## Epoxide hydrolase (Jheh2), Drosophila melanogaster [Q7KB18]

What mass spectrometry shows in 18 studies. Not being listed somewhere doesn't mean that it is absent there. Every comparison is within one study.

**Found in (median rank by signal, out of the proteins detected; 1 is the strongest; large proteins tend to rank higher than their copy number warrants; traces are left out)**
testis — rank 450 of 5700 (1 study)
prepupa — rank 1000 of 6900 (1 study)
S2R+ cells — rank 940 of 4200 (1 study)
trachea — rank 400 of 700 (1 study)
larva — rank 1100 of 5100 (2 studies, 460 to 1700)
head — rank 1100 of 5300 (3 studies, 730 to 1600)
whole body — rank 1000 of 3100 (3 studies, 890 to 1400)
male accessory gland — rank 840 of 1600 (1 study)
flight muscle — rank 1100 of 2200 (1 study)
midgut — rank 950 of 1400 (3 studies, 680 to 1200)
embryo — rank 1000 of 1600 (1 study)
female reproductive tract — rank 1100 of 1700 (1 study)

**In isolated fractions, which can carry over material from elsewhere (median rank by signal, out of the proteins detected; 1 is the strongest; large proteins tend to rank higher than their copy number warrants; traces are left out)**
L2-4 cells, membranes — rank 590 of 3900 (1 study)
S2 cells, lipid droplets — rank 640 of 4100 (1 study)
L2-4 cells, soluble nuclear extract — rank 770 of 3800 (1 study)

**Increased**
heterozygous atg2 mutation vs mtDNA mutator alone, in whole third instar Drosophila melanogaster larvae: 1.5× (n=4)
heterozygous dilp1 mutation vs mtDNA mutator alone, in whole third instar Drosophila melanogaster larvae: 1.6× (n=4)

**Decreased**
POLγ exonuclease-deficient mtDNA mutator vs tamas wild-type control, in whole third instar Drosophila melanogaster larvae: 2.2× (n=4)

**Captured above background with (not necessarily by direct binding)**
Golgi Mgat2-TurboID vs cytosolic V5-TurboID labeling, in NeutrAvidin pull-downs of biotinylated proteins from fat body of Drosophila melanogaster larvae 6 h after wing imaginal disc ablation: 380× (n=3)
ER BirA*G3-ER vs cytosolic V5-TurboID labeling, in NeutrAvidin pull-downs of biotinylated proteins from fat body of Drosophila melanogaster larvae 6 h after wing imaginal disc ablation: 940× (n=3)
Golgi Mgat2-TurboID vs lacZ without TurboID, in NeutrAvidin pull-downs of biotinylated proteins from fat body of Drosophila melanogaster larvae 6 h after wing imaginal disc ablation: 270× (n=3)
Golgi Mgat2-TurboID vs cytosolic V5-TurboID labeling, in NeutrAvidin pull-downs of biotinylated proteins from fat body of Drosophila melanogaster larvae 0 h after wing imaginal disc ablation: 51× (n=3); this study has 4 more such comparisons